**Vibrio cholerae VC_1031 (Inosine monophosphate dehydrogenase-related protein)**

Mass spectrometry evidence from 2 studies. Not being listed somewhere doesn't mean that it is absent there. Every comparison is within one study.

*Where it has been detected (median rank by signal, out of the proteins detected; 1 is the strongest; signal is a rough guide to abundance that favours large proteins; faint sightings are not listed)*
• cultured cells; #740 of 2200 (1 study)

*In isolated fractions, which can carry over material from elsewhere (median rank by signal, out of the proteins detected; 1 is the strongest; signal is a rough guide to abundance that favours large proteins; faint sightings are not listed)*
• cultured cells, membranes; #400 of 1700 (1 study)

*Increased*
• Vibrio cholerae cells; rpoN knockout vs wild type: 2× (n=4)
• Vibrio cholerae cells; luxO knockout vs wild type: 1.8× (n=4)
• Vibrio cholerae N16961 cells; rpoN knockout vs parent strain: 1.4× (n=4)
• Vibrio cholerae N16961 cells; hapR complemented vs parent strain: 1.8× (n=4)

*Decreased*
• Vibrio cholerae cells; luxO and hapR double knockout vs luxO knockout: 2.3× (n=4)